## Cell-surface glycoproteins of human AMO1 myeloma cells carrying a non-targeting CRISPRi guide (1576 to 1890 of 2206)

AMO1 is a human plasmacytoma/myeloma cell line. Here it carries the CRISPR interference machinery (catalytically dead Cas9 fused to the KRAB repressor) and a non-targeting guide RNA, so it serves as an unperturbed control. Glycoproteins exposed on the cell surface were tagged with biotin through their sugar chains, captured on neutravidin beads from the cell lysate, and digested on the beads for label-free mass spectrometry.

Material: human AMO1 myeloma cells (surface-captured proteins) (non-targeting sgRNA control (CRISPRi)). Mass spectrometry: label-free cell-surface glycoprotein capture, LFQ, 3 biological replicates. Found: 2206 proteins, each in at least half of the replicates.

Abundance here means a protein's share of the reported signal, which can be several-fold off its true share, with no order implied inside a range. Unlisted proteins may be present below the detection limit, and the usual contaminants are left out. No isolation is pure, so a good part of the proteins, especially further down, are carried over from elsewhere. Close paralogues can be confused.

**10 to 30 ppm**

| Symbol | Name |
| --- | --- |
| ABCB7 | Iron-sulfur clusters transporter ABCB7, mitochondrial |
| ABCF3 | ATP-binding cassette sub-family F member 3 |
| ABCG2 | Broad substrate specificity ATP-binding cassette transporter ABCG2 |
| ABHD11 | sn-1-specific diacylglycerol lipase ABHD11 |
| ACAP1 | Arf-GAP with coiled-coil, ANK repeat and PH domain-containing protein 1 |
| ACOT13 | Acyl-coenzyme A thioesterase 13 |
| ACOT9 | Acyl-coenzyme A thioesterase 9, mitochondrial |
| ACTR1B | Beta-centractin |
| ACTR2 | Actin-related protein 2 |
| ADNP | Activity-dependent neuroprotector homeobox protein |
| ADPGK | ADP-dependent glucokinase |
| ADPRS | ADP-ribosylhydrolase ARH3 |
| ADSS2 | Adenylosuccinate synthetase isozyme 2 |
| AGPAT5 | 1-acyl-sn-glycerol-3-phosphate acyltransferase epsilon |
| AIP | AH receptor-interacting protein |
| AK3 | GTP:AMP phosphotransferase AK3, mitochondrial |
| AKR7A2/AKR7L | Aflatoxin B1 aldehyde reductase member 2 |
| ALG3 | Dol-P-Man:Man(5)GlcNAc(2)-PP-Dol alpha-1,3-mannosyltransferase |
| ANP32E | Acidic leucine-rich nuclear phosphoprotein 32 family member E |
| AP2A2 | AP-2 complex subunit alpha-2 |
| APOBEC3C | DNA dC->dU-editing enzyme APOBEC-3C |
| APPL1 | DCC-interacting protein 13-alpha |
| AQR | RNA helicase aquarius |
| ARFGAP1 | ADP-ribosylation factor GTPase-activating protein 1 |
| ASMTL | Probable bifunctional dTTP/UTP pyrophosphatase/methyltransferase protein |
| ATL2 | Atlastin-2 |
| ATP1B1 | Sodium/potassium-transporting ATPase subunit beta-1 |
| ATP2B1 | Plasma membrane calcium-transporting ATPase 1 |
| ATP5MF | ATP synthase F(0) complex subunit f, mitochondrial |
| ATP6V1H | V-type proton ATPase subunit H |
| ATP8A1 | Phospholipid-transporting ATPase IA |
| ATXN2L | Ataxin-2-like protein |
| B3GAT3 | Galactosylgalactosylxylosylprotein 3-beta-glucuronosyltransferase 3 |
| BAG2 | BAG family molecular chaperone regulator 2 |
| BCKDHA | 2-oxoisovalerate dehydrogenase subunit alpha, mitochondrial |
| BLTP1 | Bridge-like lipid transfer protein family member 1 |
| BMS1 | Ribosome biogenesis protein BMS1 homolog |
| BPNT1 | 3'(2'),5'-bisphosphate nucleotidase 1 |
| BPNT2 | Golgi-resident adenosine 3',5'-bisphosphate 3'-phosphatase |
| BRD4 | Bromodomain-containing protein 4 |
| CAMK2D | Calcium/calmodulin-dependent protein kinase type II subunit delta |
| CAPNS1 | Calpain small subunit 1 |
| CAV1 | Caveolin-1 |
| CBFB | Core-binding factor subunit beta |
| CCNT1 | Cyclin-T1 |
| CD37 | Leukocyte antigen CD37 |
| CDC5L | Cell division cycle 5-like protein |
| CDC73 | Parafibromin |
| CDIPT | CDP-diacylglycerol--inositol 3-phosphatidyltransferase |
| CDK6 | Cyclin-dependent kinase 6 |
| CERS6 | Ceramide synthase 6 |
| CHERP | Calcium homeostasis endoplasmic reticulum protein |
| CLCN7 | H(+)/Cl(-) exchange transporter 7 |
| CLIC4 | Chloride intracellular channel protein 4 |
| CLINT1 | Clathrin interactor 1 |
| CLPP | ATP-dependent Clp protease proteolytic subunit, mitochondrial |
| COPS3 | COP9 signalosome complex subunit 3 |
| COPS8 | COP9 signalosome complex subunit 8 |
| COQ8A | Atypical kinase COQ8A, mitochondrial |
| CORO1C | Coronin-1C |
| CRNKL1 | Crooked neck-like protein 1 |
| CSTF3 | Cleavage stimulation factor subunit 3 |
| CTDP1 | RNA polymerase II subunit A C-terminal domain phosphatase |
| CTNNBL1 | Beta-catenin-like protein 1 |
| CTR9 | RNA polymerase-associated protein CTR9 homolog |
| CUL2 | Cullin-2 |
| CUL4B | Cullin-4B |
| CYBC1 | Cytochrome b-245 chaperone 1 |
| DCAKD | Dephospho-CoA kinase domain-containing protein |
| DDX27 | Probable ATP-dependent RNA helicase DDX27 |
| DDX50 | ATP-dependent RNA helicase DDX50 |
| DDX51 | ATP-dependent RNA helicase DDX51 |
| DEF6 | Differentially expressed in FDCP 6 homolog |
| DERL2 | Derlin-2 |
| DNAJA2 | DnaJ homolog subfamily A member 2 |
| DNAJC10 | DnaJ homolog subfamily C member 10 |
| DNAJC2 | DnaJ homolog subfamily C member 2 |
| DNAJC7 | DnaJ homolog subfamily C member 7 |
| DSP | Desmoplakin |
| EFHD2 | EF-hand domain-containing protein D2 |
| EHD4 | EH domain-containing protein 4 |
| EIF2B5 | Translation initiation factor eIF2B subunit epsilon |
| EIF4B | Eukaryotic translation initiation factor 4B |
| EIF6 | Eukaryotic translation initiation factor 6 |
| ELMOD2 | ELMO domain-containing protein 2 |
| EMC2 | ER membrane protein complex subunit 2 |
| ENPP4 | Bis(5'-adenosyl)-triphosphatase ENPP4 |
| ERBIN | Erbin |
| ERLEC1 | Endoplasmic reticulum lectin 1 |
| ERMP1 | Endoplasmic reticulum metallopeptidase 1 |
| ETFDH | Electron transfer flavoprotein-ubiquinone oxidoreductase, mitochondrial |
| EVI2A | Protein EVI2A |
| EXOC4 | Exocyst complex component 4 |
| FAF1 | FAS-associated factor 1 |
| FANCI | Fanconi anemia group I protein |
| FASTKD2 | FAST kinase domain-containing protein 2, mitochondrial |
| FIP1L1 | Pre-mRNA 3'-end-processing factor FIP1 |
| FLAD1 | FAD synthase |
| FNDC3A | Fibronectin type-III domain-containing protein 3A |
| FOXRED1 | FAD-dependent oxidoreductase domain-containing protein 1 |
| FTSJ3 | pre-rRNA 2'-O-ribose RNA methyltransferase FTSJ3 |
| FUBP1 | Far upstream element-binding protein 1 |
| FUBP3 | Far upstream element-binding protein 3 |
| G3BP2 | Ras GTPase-activating protein-binding protein 2 |
| GALK2 | N-acetylgalactosamine kinase |
| GBF1 | Golgi-specific brefeldin A-resistance guanine nucleotide exchange factor 1 |
| GFUS | GDP-L-fucose synthase |
| GGCT | Gamma-glutamylcyclotransferase |
| GLB1 | Beta-galactosidase |
| GLRX3 | Glutaredoxin-3 |
| GLYR1 | Cytokine-like nuclear factor N-PAC |
| GNL3 | Guanine nucleotide-binding protein-like 3 |
| GOLGA2 | Golgin subfamily A member 2 |
| GORASP2 | Golgi reassembly-stacking protein 2 |
| GPATCH4 | G patch domain-containing protein 4 |
| GPR107 | Protein GPR107 |
| GPX1 | Glutathione peroxidase 1 |
| GRB2 | Growth factor receptor-bound protein 2 |
| GRPEL1 | GrpE protein homolog 1, mitochondrial |
| GSTK1 | Glutathione S-transferase kappa 1 |
| GTF2F1 | General transcription factor IIF subunit 1 |
| GTPBP4 | GTP-binding protein 4 |
| HCLS1 | Hematopoietic lineage cell-specific protein |
| HDAC2 | Histone deacetylase 2 |
| HK2 | Hexokinase-2 |
| HNRNPDL | Heterogeneous nuclear ribonucleoprotein D-like |
| HNRNPLL | Heterogeneous nuclear ribonucleoprotein L-like |
| HSDL1 | Inactive hydroxysteroid dehydrogenase-like protein 1 |
| HSPA4L | Heat shock 70 kDa protein 4L |
| ICAM5 | Intercellular adhesion molecule 5 |
| IDH2 | Isocitrate dehydrogenase [NADP], mitochondrial |
| IFIH1 | Interferon-induced helicase C domain-containing protein 1 |
| IFNGR1 | Interferon gamma receptor 1 |
| IKBIP | Inhibitor of nuclear factor kappa-B kinase-interacting protein |
| IMP4 | U3 small nucleolar ribonucleoprotein protein IMP4 |
| IPO4 | Importin-4 |
| KPNA4 | Importin subunit alpha-3 |
| KTN1 | Kinectin |
| LMBRD2 | G-protein coupled receptor-associated protein LMBRD2 |
| LRRC47 | Leucine-rich repeat-containing protein 47 |
| LYN | Tyrosine-protein kinase Lyn |
| MACF1 | Microtubule-actin cross-linking factor 1, isoforms 1/2/3/4/5 |
| MAGEA1 | Melanoma-associated antigen 1 |
| MAGEB1 | Melanoma-associated antigen B1 |
| MAN1B1 | Endoplasmic reticulum mannosyl-oligosaccharide 1,2-alpha-mannosidase |
| MAP4 | Microtubule-associated protein 4 |
| MAPRE1 | Microtubule-associated protein RP/EB family member 1 |
| MARCKS | Myristoylated alanine-rich C-kinase substrate |
| MAT2B | Methionine adenosyltransferase 2 subunit beta |
| MRPL16 | Large ribosomal subunit protein uL16m |
| MRPL21 | Large ribosomal subunit protein bL21m |
| MRPL23 | Large ribosomal subunit protein uL23m |
| MRPL37 | Large ribosomal subunit protein mL37 |
| MRPL44 | Large ribosomal subunit protein mL44 |
| MRPL45 | Large ribosomal subunit protein mL45 |
| MRPL46 | Large ribosomal subunit protein mL46 |
| MRPL48 | Large ribosomal subunit protein mL48 |
| MRPL9 | Large ribosomal subunit protein bL9m |
| MRPS14 | Small ribosomal subunit protein uS14m |
| MRPS25 | Small ribosomal subunit protein mS25 |
| MRPS31 | Small ribosomal subunit protein mS31 |
| MRPS35 | Small ribosomal subunit protein mS35 |
| MRPS7 | Small ribosomal subunit protein uS7m |
| MTPAP | Poly(A) RNA polymerase, mitochondrial |
| MTPN | Myotrophin |
| MYDGF | Myeloid-derived growth factor |
| NAPA | Alpha-soluble NSF attachment protein |
| NCAPG | Condensin complex subunit 3 |
| NCBP2 | Nuclear cap-binding protein subunit 2 |
| NCKAP1L | Nck-associated protein 1-like |
| NDC1 | Nucleoporin NDC1 |
| NDUFB4 | NADH dehydrogenase [ubiquinone] 1 beta subcomplex subunit 4 |
| NDUFB5 | NADH dehydrogenase [ubiquinone] 1 beta subcomplex subunit 5, mitochondrial |
| NECTIN2 | Nectin-2 |
| NEDD8 | Ubiquitin-like protein NEDD8 |
| NELFB | Negative elongation factor B |
| NEMP1 | Nuclear envelope integral membrane protein 1 |
| NMD3 | 60S ribosomal export protein NMD3 |
| NOC3L | Nucleolar complex protein 3 homolog |
| NOC4L | Nucleolar complex protein 4 homolog |
| NOL10 | Nucleolar protein 10 |
| NOL6 | Nucleolar protein 6 |
| NOL9 | Polynucleotide 5'-hydroxyl-kinase NOL9 |
| NOP10 | H/ACA ribonucleoprotein complex subunit 3 |
| NOTCH1 | Neurogenic locus notch homolog protein 1 |
| NUP155 | Nuclear pore complex protein Nup155 |
| NUP160 | Nuclear pore complex protein Nup160 |
| NUP98 | Nuclear pore complex protein Nup98-Nup96 |
| OCIAD2 | OCIA domain-containing protein 2 |
| OS9 | Protein OS-9 |
| PACS1 | Phosphofurin acidic cluster sorting protein 1 |
| PAFAH1B2 | Platelet-activating factor acetylhydrolase IB subunit alpha2 |
| PBRM1 | Protein polybromo-1 |
| PCDH1 | Protocadherin-1 |
| PDXK | Pyridoxal kinase |
| PELO | Protein pelota homolog |
| PHF5A | PHD finger-like domain-containing protein 5A |
| PIGK | GPI-anchor transamidase |
| PIP4K2A | Phosphatidylinositol 5-phosphate 4-kinase type-2 alpha |
| PITPNB | Phosphatidylinositol transfer protein beta isoform |
| PLOD1 | Procollagen-lysine,2-oxoglutarate 5-dioxygenase 1 |
| PLOD3 | Multifunctional procollagen lysine hydroxylase and glycosyltransferase LH3 |
| PML | Protein PML |
| POGLUT1 | Protein O-glucosyltransferase 1 |
| POLD1 | DNA polymerase delta catalytic subunit |
| POLR1A | DNA-directed RNA polymerase I subunit RPA1 |
| POLR1B | DNA-directed RNA polymerase I subunit RPA2 |
| POLR2C | DNA-directed RNA polymerase II subunit RPB3 |
| PPID | Peptidyl-prolyl cis-trans isomerase D |
| PPIG | Peptidyl-prolyl cis-trans isomerase G |
| PPOX | Protoporphyrinogen oxidase |
| PPP1CC | Serine/threonine-protein phosphatase PP1-gamma catalytic subunit |
| PPP3CA | Protein phosphatase 3 catalytic subunit alpha |
| PPP6R1 | Serine/threonine-protein phosphatase 6 regulatory subunit 1 |
| PRPF38A | Pre-mRNA-splicing factor 38A |
| PRUNE1 | Exopolyphosphatase PRUNE1 |
| PSMA3 | Proteasome subunit alpha type-3 |
| PSMB2 | Proteasome subunit beta type-2 |
| PSMD4 | 26S proteasome non-ATPase regulatory subunit 4 |
| PSMD5 | 26S proteasome non-ATPase regulatory subunit 5 |
| PSME1 | Proteasome activator complex subunit 1 |
| PYCR2 | Pyrroline-5-carboxylate reductase 2 |
| RAB3GAP1 | Rab3 GTPase-activating protein catalytic subunit |
| RAB9A | Ras-related protein Rab-9A |
| RAE1 | mRNA export factor RAE1 |
| RAF1 | RAF proto-oncogene serine/threonine-protein kinase |
| RBM12 | RNA-binding protein 12 |
| RCL1 | RNA 3'-terminal phosphate cyclase-like protein |
| RCN2 | Reticulocalbin-2 |
| RDH14 | Retinol dehydrogenase 14 |
| RFTN1 | Raftlin |
| RING1 | E3 ubiquitin-protein ligase RING1 |
| RNF20 | E3 ubiquitin-protein ligase BRE1A |
| ROBO1 | Roundabout homolog 1 |
| RPF2 | Ribosome production factor 2 homolog |
| RPL36AL | Ribosomal protein eL42-like |
| RRP1B | Ribosomal RNA processing protein 1 homolog B |
| RTN3 | Reticulon-3 |
| RUSF1 | RUS family member 1 |
| SAFB | Scaffold attachment factor B1 |
| SAR1B | Small COPII coat GTPase SAR1B |
| SART1 | U4/U6.U5 tri-snRNP-associated protein 1 |
| SBDS | Ribosome maturation protein SBDS |
| SCAMP2 | Secretory carrier-associated membrane protein 2 |
| SCFD1 | Sec1 family domain-containing protein 1 |
| SDF2 | Stromal cell-derived factor 2 |
| SDF2L1 | Stromal cell-derived factor 2-like protein 1 |
| SEC24D | Protein transport protein Sec24D |
| SEC61B | Protein transport protein Sec61 subunit beta |
| SEPTIN11 | Septin-11 |
| SF3B4 | Splicing factor 3B subunit 4 |
| SF3B5 | Splicing factor 3B subunit 5 |
| SFXN4 | Sideroflexin-4 |
| SIL1 | Nucleotide exchange factor SIL1 |
| SLC25A19 | Mitochondrial thiamine pyrophosphate carrier |
| SLC33A1 | Acetyl-coenzyme A transporter 1 |
| SLC35A4 | SLC35A4 upstream open reading frame protein |
| SLC35E1 | Solute carrier family 35 member E1 |
| SLC39A7 | Zinc transporter SLC39A7 |
| SLC39A8 | Metal cation symporter ZIP8 |
| SLC43A2 | Large neutral amino acids transporter small subunit 4 |
| SLC5A3 | Sodium/myo-inositol cotransporter |
| SMARCD1 | SWI/SNF-related matrix-associated actin-dependent regulator of chromatin subfamily D member 1 |
| SNRPB2 | U2 small nuclear ribonucleoprotein B'' |
| SNX27 | Sorting nexin-27 |
| SPNS1 | Protein spinster homolog 1 |
| SPPL2B | Signal peptide peptidase-like 2B |
| SPTBN1 | Spectrin beta chain, non-erythrocytic 1 |
| SRSF9 | Serine/arginine-rich splicing factor 9 |
| SSBP1 | Single-stranded DNA-binding protein, mitochondrial |
| STIM1 | Stromal interaction molecule 1 |
| STK26 | Serine/threonine-protein kinase 26 |
| STK4/STK3 | Serine/threonine-protein kinase 4 |
| STRAP | Serine-threonine kinase receptor-associated protein |
| STX11 | Syntaxin-11 |
| STXBP2 | Syntaxin-binding protein 2 |
| SUGT1 | Protein SGT1 homolog |
| SUMO1 | Small ubiquitin-related modifier 1 |
| SUZ12 | Polycomb protein SUZ12 |
| SYNE3 | Nesprin-3 |
| SYNGR2 | Synaptogyrin-2 |
| TAMM41 | Phosphatidate cytidylyltransferase, mitochondrial |
| TBCB | Tubulin-folding cofactor B |
| TBL3 | Transducin beta-like protein 3 |
| TGOLN2 | Trans-Golgi network integral membrane protein 2 |
| TMED2 | Transmembrane emp24 domain-containing protein 2 |
| TMEM115 | Transmembrane protein 115 |
| TMEM41B | Transmembrane protein 41B |
| TMEM63A | Mechanosensitive cation channel TMEM63A |
| TMEM94 | Transmembrane protein 94 |
| TNPO3 | Transportin-3 |
| TOE1 | Target of EGR1 protein 1 |
| TP53RK | EKC/KEOPS complex subunit TP53RK |
| TRIP12 | E3 ubiquitin-protein ligase TRIP12 |
| TRMT6 | tRNA (adenine(58)-N(1))-methyltransferase non-catalytic subunit TRM6 |
| TUBG1/TUBG2 | Tubulin gamma-1 chain |
| UBR5 | E3 ubiquitin-protein ligase UBR5 |
| UQCR10 | Cytochrome b-c1 complex subunit 9 |
| USP9X/USP9Y | Ubiquitin carboxyl-terminal hydrolase 9X |
| UTP11 | Probable U3 small nucleolar RNA-associated protein 11 |
| UTP4 | U3 small nucleolar RNA-associated protein 4 homolog |
| UTP6 | U3 small nucleolar RNA-associated protein 6 homolog |
| VAC14 | Protein VAC14 homolog |
| VPS26B | Vacuolar protein sorting-associated protein 26B |
| VWA8 | von Willebrand factor A domain-containing protein 8 |
| WAPL | Wings apart-like protein homolog |
| WDR12 | Ribosome biogenesis protein WDR12 |
| XAB2 | Pre-mRNA-splicing factor SYF1 |
| XPO5 | Exportin-5 |
| XPO7 | Exportin-7 |
| YBX1 | Y-box-binding protein 1 |
| ZC3H18 | Zinc finger CCCH domain-containing protein 18 |
| ZNF326 | DBIRD complex subunit ZNF326 |
| ZNF384 | Zinc finger protein 384 |
| ZW10 | Centromere/kinetochore protein zw10 homolog |